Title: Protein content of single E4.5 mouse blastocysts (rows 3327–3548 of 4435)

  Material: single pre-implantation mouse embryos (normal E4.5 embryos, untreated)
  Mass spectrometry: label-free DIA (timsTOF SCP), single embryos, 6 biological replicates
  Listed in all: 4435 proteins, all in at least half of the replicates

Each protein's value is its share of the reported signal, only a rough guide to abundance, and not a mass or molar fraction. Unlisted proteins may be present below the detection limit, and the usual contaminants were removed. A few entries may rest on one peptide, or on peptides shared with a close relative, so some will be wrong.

  Hexim1, Protein HEXIM1  24 ppm, seen in 5 of 6
  Brat1, Integrator complex assembly factor BRAT1  24 ppm, seen in 4 of 6
  Rps6kb1, Ribosomal protein S6 kinase beta-1  24 ppm, seen in 5 of 6
  Rragc, Ras-related GTP-binding protein C  24 ppm, seen in 5 of 6
  Ap3d1, AP-3 complex subunit delta-1  24 ppm, seen in 5 of 6
  Isoc2a, Isochorismatase domain-containing protein 2A  24 ppm
  Kin, DNA/RNA-binding protein KIN17  24 ppm
  Trim33, E3 ubiquitin-protein ligase TRIM33  24 ppm
  Agk, Acylglycerol kinase, mitochondrial  24 ppm, seen in 4 of 6
  Epn2, Epsin-2  24 ppm, seen in 5 of 6
  Fmc1, Protein FMC1 homolog  24 ppm
  Slc4a1ap, Solute carrier family 4 (anion exchanger), member 1, adaptor protein  24 ppm
  Q922M7, Ashwin  24 ppm, seen in 5 of 6
  Zswim8, Zinc finger SWIM domain-containing protein 8  24 ppm, seen in 5 of 6
  Scaf1, Splicing factor, arginine/serine-rich 19  24 ppm, seen in 5 of 6
  Tubgcp2, Gamma-tubulin complex component 2  24 ppm, seen in 5 of 6
  Tcaf3, TRPM8 channel-associated factor 3  24 ppm, seen in 3 of 6
  Rin1, Ras and Rab interactor 1  24 ppm, seen in 5 of 6
  Pex6, Peroxisomal ATPase PEX6  24 ppm, seen in 5 of 6
  Abitram, Protein Abitram  24 ppm
  Mtm1, Myotubularin  24 ppm
  Phrf1, PHD and RING finger domain-containing protein 1  24 ppm, seen in 5 of 6
  Ccdc50, Coiled-coil domain-containing protein 50  24 ppm
  Fam76a, Protein FAM76A  24 ppm, seen in 5 of 6
  Ino80c, INO80 complex subunit C  24 ppm, seen in 5 of 6
  Rbck1, RanBP-type and C3HC4-type zinc finger-containing protein 1  24 ppm
  Gpatch8, G patch domain-containing protein 8  24 ppm, seen in 5 of 6
  Tp53bp1, TP53-binding protein 1  24 ppm, seen in 5 of 6
  Arpin, Arpin  24 ppm
  Acsl1, Long-chain-fatty-acid--CoA ligase 1  24 ppm
  Ate1, Arginyl-tRNA--protein transferase 1  24 ppm, seen in 5 of 6
  Fbxw21, F-box and WD-40 domain protein 21  23 ppm
  Nr2c2ap, Nuclear receptor 2C2-associated protein  23 ppm
  Wdr73, Integrator complex assembly factor WDR73  23 ppm, seen in 5 of 6
  Abca3, Phospholipid-transporting ATPase ABCA3  23 ppm
  Slc27a3, Long-chain fatty acid transport protein 3  23 ppm, seen in 5 of 6
  Erlec1, Endoplasmic reticulum lectin 1  23 ppm, seen in 5 of 6
  Gca, Grancalcin  23 ppm, seen in 5 of 6
  Coq7, NADPH-dependent 3-demethoxyubiquinone 3-hydroxylase, mitochondrial  23 ppm
  Rps6ka3, Ribosomal protein S6 kinase alpha-3  23 ppm
  Agl, Glycogen debranching enzyme  23 ppm, seen in 5 of 6
  Bnip1, Vesicle transport protein SEC20  23 ppm, seen in 5 of 6
  Ncaph2, Condensin-2 complex subunit H2  23 ppm, seen in 5 of 6
  Rngtt, mRNA-capping enzyme  23 ppm
  Ncaph, Condensin complex subunit 2  23 ppm, seen in 5 of 6
  Cog5, Conserved oligomeric Golgi complex subunit 5  23 ppm, seen in 4 of 6
  Mgll, Monoglyceride lipase  23 ppm
  Znrd2, Protein ZNRD2  23 ppm
  Nlrp4f, NLR family, pyrin domain containing 4F  23 ppm
  Ptges3, Prostaglandin E synthase 3  23 ppm, seen in 5 of 6
  Gsk3a, Glycogen synthase kinase-3 alpha  23 ppm
  Pole4, DNA polymerase epsilon subunit 4  23 ppm, seen in 5 of 6
  Rpp25, Ribonuclease P protein subunit p25  23 ppm
  Bptf, Bromodomain PHD finger transcription factor  23 ppm, seen in 5 of 6
  Specc1, Cytospin-B  23 ppm, seen in 5 of 6
  Fuom, Fucose mutarotase  23 ppm
  Sfmbt2, Scm-like with four MBT domains protein 2  23 ppm, seen in 5 of 6
  Hook1, Protein Hook homolog 1  23 ppm, seen in 5 of 6
  Use1, Vesicle transport protein USE1  23 ppm, seen in 5 of 6
  Mtcl2, Microtubule cross-linking factor 2  23 ppm, seen in 5 of 6
  Rabgef1, Rab5 GDP/GTP exchange factor  23 ppm, seen in 5 of 6
  Gmfg, Glia maturation factor gamma  23 ppm, seen in 5 of 6
  Tk2, Thymidine kinase 2, mitochondrial  23 ppm, seen in 5 of 6
  Pals1, Protein PALS1  23 ppm
  Tbl3, Transducin beta-like protein 3  23 ppm
  Zyg11a, Protein zyg-11 homolog A  23 ppm, seen in 4 of 6
  Trim71, E3 ubiquitin-protein ligase TRIM71  23 ppm
  Bad, Bcl2-associated agonist of cell death  23 ppm, seen in 5 of 6
  Noc2l, Nucleolar complex protein 2 homolog  23 ppm
  Cfap36, Cilia- and flagella-associated protein 36  23 ppm, seen in 4 of 6
  Sumo3, Small ubiquitin-related modifier 3  23 ppm, seen in 5 of 6
  Nde1/Ndel1, Nuclear distribution protein nudE homolog 1  23 ppm
  Polb, DNA polymerase beta  23 ppm, seen in 5 of 6
  Ssr1, Translocon-associated protein subunit alpha  23 ppm
  Dbr1, Lariat debranching enzyme  23 ppm
  Rlim, E3 ubiquitin-protein ligase RLIM  23 ppm, seen in 5 of 6
  Crppa, D-ribitol-5-phosphate cytidylyltransferase  23 ppm, seen in 4 of 6
  Ddx41, Probable ATP-dependent RNA helicase DDX41  22 ppm
  Mbd2, Methyl-CpG-binding domain protein 2  22 ppm, seen in 5 of 6
  Baz1b, Tyrosine-protein kinase BAZ1B  22 ppm, seen in 5 of 6
  Zmym2, Zinc finger MYM-type protein 2  22 ppm
  Cldn3, Claudin-3  22 ppm, seen in 4 of 6
  Cand2, Cullin-associated NEDD8-dissociated protein 2  22 ppm
  Upf2, Regulator of nonsense transcripts 2  22 ppm, seen in 5 of 6
  Ralbp1, RalA-binding protein 1  22 ppm
  Vrk2, Serine/threonine-protein kinase VRK2  22 ppm, seen in 5 of 6
  Timeless, Protein timeless homolog  22 ppm, seen in 5 of 6
  Eva1a, Protein eva-1 homolog A  22 ppm, seen in 5 of 6
  Ppfibp1, Liprin-beta-1  22 ppm, seen in 5 of 6
  Fmnl2, Formin-like protein 2  22 ppm
  Mrps21, Small ribosomal subunit protein bS21m  22 ppm, seen in 5 of 6
  Nop9, Nucleolar protein 9  22 ppm, seen in 5 of 6
  Rpp25l, Ribonuclease P protein subunit p25-like protein  22 ppm, seen in 5 of 6
  Emg1, Ribosomal RNA small subunit methyltransferase NEP1  22 ppm, seen in 5 of 6
  Bcl2l11, Bcl-2-like protein 11  22 ppm, seen in 5 of 6
  Gcn1, Stalled ribosome sensor GCN1  22 ppm
  Serpinb9b, R86  22 ppm
  Patl1, Protein PAT1 homolog 1  22 ppm, seen in 5 of 6
  Exoc7, Exocyst complex component 7  22 ppm
  Esyt2, Extended synaptotagmin-2  22 ppm, seen in 5 of 6
  Cnot8, CCR4-NOT transcription complex subunit 8  22 ppm, seen in 5 of 6
  Dhrs11, Dehydrogenase/reductase SDR family member 11  22 ppm
  Bphl, Serine hydrolase BPHL  22 ppm, seen in 5 of 6
  Bloc1s3, Biogenesis of lysosome-related organelles complex 1 subunit 3  22 ppm
  Ciz1, CDKN1A interacting zinc finger protein 1  22 ppm, seen in 5 of 6
  Mrpl44, Large ribosomal subunit protein mL44  22 ppm, seen in 5 of 6
  Snf8, Vacuolar-sorting protein SNF8  22 ppm, seen in 5 of 6
  Dctn4, Dynactin subunit 4  22 ppm
  Bcl2l13, Bcl-2-like protein 13  22 ppm
  Ripor1, Rho family-interacting cell polarization regulator 1  22 ppm, seen in 5 of 6
  Cox16, Cytochrome c oxidase assembly protein COX16 homolog, mitochondrial  22 ppm, seen in 5 of 6
  Rab27a, Ras-related protein Rab-27A  22 ppm, seen in 5 of 6
  Atp6v0a4, V-type proton ATPase 116 kDa subunit a 4  22 ppm, seen in 5 of 6
  Trip4, Activating signal cointegrator 1  22 ppm, seen in 5 of 6
  Gsdma2/Gsdma, Gasdermin-A2  22 ppm, seen in 5 of 6
  Mzt2, Mitotic-spindle organizing protein 2  22 ppm, seen in 5 of 6
  Ubr3, E3 ubiquitin-protein ligase UBR3  22 ppm, seen in 4 of 6
  Zscan10, Zinc finger and SCAN domain-containing protein 10  22 ppm, seen in 5 of 6
  Kdm1b, Lysine-specific histone demethylase 1B  22 ppm
  Pdcd2l, Programmed cell death protein 2-like  22 ppm
  Ubxn4, UBX domain-containing protein 4  22 ppm
  Gpr161, G-protein coupled receptor 161  22 ppm, seen in 5 of 6
  Alkbh7, Alpha-ketoglutarate-dependent dioxygenase alkB homolog 7, mitochondrial  22 ppm, seen in 5 of 6
  Ap3b1, AP-3 complex subunit beta-1  22 ppm, seen in 5 of 6
  Timm10, Mitochondrial import inner membrane translocase subunit Tim10  22 ppm, seen in 4 of 6
  Rufy3, Protein RUFY3  22 ppm, seen in 5 of 6
  Kdm1a, Lysine-specific histone demethylase 1A  22 ppm
  Ahcyl1, S-adenosylhomocysteine hydrolase-like protein 1  22 ppm
  Mbnl2, Muscleblind-like protein 2  22 ppm
  Rrm2b, Ribonucleoside-diphosphate reductase subunit M2 B  22 ppm, seen in 4 of 6
  Hpse, Heparanase  22 ppm, seen in 5 of 6
  Ap1m1, AP-1 complex subunit mu-1  22 ppm
  Seh1l, Nucleoporin SEH1  22 ppm
  Dmap1, DNA methyltransferase 1-associated protein 1  22 ppm, seen in 5 of 6
  Haus2, HAUS augmin-like complex subunit 2  21 ppm
  Cpsf4, Cleavage and polyadenylation specificity factor subunit 4  21 ppm, seen in 4 of 6
  Asph, Aspartyl/asparaginyl beta-hydroxylase  21 ppm, seen in 5 of 6
  Abcb10, ATP-binding cassette sub-family B member 10, mitochondrial  21 ppm, seen in 5 of 6
  Pbxip1, Pre-B-cell leukemia transcription factor-interacting protein 1  21 ppm, seen in 5 of 6
  Arap1, Arf-GAP with Rho-GAP domain, ANK repeat and PH domain-containing protein 1  21 ppm
  Commd5, COMM domain-containing protein 5  21 ppm, seen in 5 of 6
  Pml, Protein PML  21 ppm
  4931406C07Rik, RIKEN cDNA 4931406C07 gene  21 ppm
  Chmp5, Charged multivesicular body protein 5  21 ppm
  Naa38, N-alpha-acetyltransferase 38, NatC auxiliary subunit  21 ppm, seen in 5 of 6
  Slc12a2, Solute carrier family 12 member 2  21 ppm, seen in 5 of 6
  Lama5, Laminin subunit alpha-5  21 ppm
  Q9CRW3, UPF0538 protein C2orf76 homolog  21 ppm
  Rbm4/Rbm4b, RNA-binding protein 4  21 ppm, seen in 4 of 6
  Nrbp1, Nuclear receptor-binding protein  21 ppm
  Smug1, Single-strand selective monofunctional uracil DNA glycosylase  21 ppm, seen in 5 of 6
  Cubn, Cubilin  21 ppm, seen in 5 of 6
  Cdc23, Cell division cycle protein 23 homolog  21 ppm, seen in 5 of 6
  Ppp4c, Serine/threonine-protein phosphatase 4 catalytic subunit  21 ppm
  Lamtor4, Ragulator complex protein LAMTOR4  21 ppm
  LRWD1, Leucine-rich repeat and WD repeat-containing protein 1  21 ppm, seen in 5 of 6
  Dlg3, Disks large homolog 3  21 ppm
  Cmtr1, Cap-specific mRNA (nucleoside-2'-O-)-methyltransferase 1  21 ppm, seen in 5 of 6
  Chchd1, Small ribosomal subunit protein mS37  21 ppm
  Dock1, Dedicator of cytokinesis protein 1  21 ppm, seen in 4 of 6
  Spag9, C-Jun-amino-terminal kinase-interacting protein 4  21 ppm, seen in 5 of 6
  Pcnt, Pericentrin  21 ppm, seen in 5 of 6
  Optn, Optineurin  21 ppm
  Acp6, Lysophosphatidic acid phosphatase type 6  21 ppm, seen in 5 of 6
  Sorbs3, Vinexin  21 ppm, seen in 5 of 6
  Dip2b, Disco-interacting protein 2 homolog B  21 ppm
  Iah1, Isoamyl acetate-hydrolyzing esterase 1 homolog  21 ppm, seen in 5 of 6
  Uri1, Unconventional prefoldin RPB5 interactor  21 ppm, seen in 5 of 6
  Stx4, Syntaxin-4  21 ppm, seen in 4 of 6
  Snx7, Sorting nexin 7  21 ppm
  Med22, Mediator of RNA polymerase II transcription subunit 22  21 ppm
  Ctps2, CTP synthase 2  21 ppm
  Pan2, PAN2-PAN3 deadenylation complex catalytic subunit Pan2  21 ppm, seen in 4 of 6
  Znf568, Zinc finger protein 568  21 ppm, seen in 5 of 6
  Trim24, Transcription intermediary factor 1-alpha  21 ppm, seen in 5 of 6
  Arhgap29, Rho GTPase-activating protein 29  21 ppm, seen in 4 of 6
  Ptk2b, Protein-tyrosine kinase 2-beta  21 ppm, seen in 5 of 6
  Grhl2, Grainyhead-like protein 2 homolog  21 ppm, seen in 5 of 6
  Znf830, Zinc finger protein 830  21 ppm
  Maoa, Amine oxidase [flavin-containing] A  20 ppm, seen in 5 of 6
  Akt2, RAC-beta serine/threonine-protein kinase  20 ppm, seen in 5 of 6
  Slc7a1, High affinity cationic amino acid transporter 1  20 ppm, seen in 5 of 6
  Agtpbp1, Cytosolic carboxypeptidase 1  20 ppm, seen in 3 of 6
  Atp1b3, Sodium/potassium-transporting ATPase subunit beta-3  20 ppm, seen in 5 of 6
  Susd2, Sushi domain-containing protein 2  20 ppm, seen in 5 of 6
  Gemin7, Gem-associated protein 7  20 ppm, seen in 5 of 6
  Stx5, Syntaxin-5  20 ppm, seen in 5 of 6
  Stx17, Syntaxin-17  20 ppm, seen in 5 of 6
  Sec23ip, SEC23-interacting protein  20 ppm, seen in 5 of 6
  Timm21, Mitochondrial import inner membrane translocase subunit Tim21  20 ppm, seen in 5 of 6
  Lgmn, Legumain  20 ppm
  Sf3b4, Splicing factor 3B subunit 4  20 ppm, seen in 4 of 6
  Znf346, Zinc finger protein 346  20 ppm, seen in 5 of 6
  Ccdc25, Coiled-coil domain-containing protein 25  20 ppm
  Ndc80, Kinetochore protein NDC80 homolog  20 ppm, seen in 4 of 6
  Arhgap9, ArhGAP9  20 ppm
  Zng1, Zinc-regulated GTPase metalloprotein activator 1  20 ppm
  Exoc3, Exocyst complex component 3  20 ppm, seen in 4 of 6
  Ivns1abp, Influenza virus NS1A-binding protein homolog  20 ppm, seen in 5 of 6
  Znf512, Zinc finger protein 512  20 ppm
  Gigyf1, GRB10-interacting GYF protein 1  20 ppm
  Polr1h, DNA-directed RNA polymerase I subunit RPA12  20 ppm, seen in 5 of 6
  Tbl2, Transducin beta-like protein 2  20 ppm
  Agfg2, Arf-GAP domain and FG repeat-containing protein 2  20 ppm
  Stim1, Stromal interaction molecule 1  20 ppm, seen in 5 of 6
  Xpnpep3, Xaa-Pro aminopeptidase 3  20 ppm, seen in 5 of 6
  Ssr3, Translocon-associated protein subunit gamma  20 ppm, seen in 4 of 6
  Ovca2, Esterase OVCA2  20 ppm, seen in 5 of 6
  Ociad2, OCIA domain containing 2  20 ppm, seen in 4 of 6
  Cdx2, Homeobox protein CDX-2  20 ppm
  Stx18, Syntaxin-18  20 ppm
  Ppm1f, Protein phosphatase 1F  20 ppm, seen in 5 of 6
  Mtfp1, Mitochondrial fission process protein 1  20 ppm, seen in 5 of 6
  Rbbp6, E3 ubiquitin-protein ligase RBBP6  20 ppm, seen in 5 of 6
  Txnrd2, Thioredoxin reductase 2, mitochondrial  20 ppm
  Gpx4, Phospholipid hydroperoxide glutathione peroxidase GPX4  20 ppm
  Znf48, Zinc finger protein 48  20 ppm, seen in 5 of 6
  Fpgs, Folylpolyglutamate synthase, mitochondrial  20 ppm
  Gabarap, Gamma-aminobutyric acid receptor-associated protein  20 ppm, seen in 5 of 6
  Arb2a, Cotranscriptional regulator ARB2A  20 ppm, seen in 5 of 6
  Lcmt1, Leucine carboxyl methyltransferase 1  20 ppm
  Srp19, Signal recognition particle 19 kDa protein  20 ppm